**Homo sapiens GCN1L1, GCN1 general control of amino-acid synthesis 1-like 1 (Yeast), isoform CRA_b [A0A024RBS1]**

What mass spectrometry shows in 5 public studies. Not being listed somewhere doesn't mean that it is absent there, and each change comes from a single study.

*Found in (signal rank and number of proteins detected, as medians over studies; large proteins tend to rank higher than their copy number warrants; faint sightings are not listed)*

- LM2 cells [no. 37 of 7400 (1 study)]
- KCNR cells [no. 1100 of 8700 (1 study)]
- Mast97 cells [no. 1100 of 8700 (1 study)]
- MAST109 cells [no. 1200 of 8700 (1 study)]
- SEM cells [no. 1200 of 8100 (1 study)]

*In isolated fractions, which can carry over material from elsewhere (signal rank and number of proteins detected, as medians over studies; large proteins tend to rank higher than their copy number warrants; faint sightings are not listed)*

- kidney organoids, extracellular matrix [no. 690 of 3500 (1 study)]
- kidney organoids, cellular fraction [no. 740 of 4100 (1 study)]

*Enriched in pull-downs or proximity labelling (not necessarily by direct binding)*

- FLAG-RSK3 pull-down vs empty FLAG vector pull-down, in anti-FLAG pull-downs from human 293GP cells: quantified only in FLAG-RSK3 (n=3)